== Chlorocebus sabaeus Serine/threonine-protein kinase RIO1 (RIOK1) [A0A0D9R4X4] ==

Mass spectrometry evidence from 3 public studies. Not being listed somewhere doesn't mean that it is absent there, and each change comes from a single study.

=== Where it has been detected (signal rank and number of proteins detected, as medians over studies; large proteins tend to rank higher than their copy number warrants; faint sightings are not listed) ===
- Vero E6 cells (Chlorocebus sabaeus with Severe acute respiratory syndrome coronavirus 2) | #2200 of 5200 (2 studies, 1800 to 2700)
- Vero E6 cells | #2400 of 5100 (2 studies, 1700 to 3200)
- COS-7 cells | #3100 of 7900 (1 study)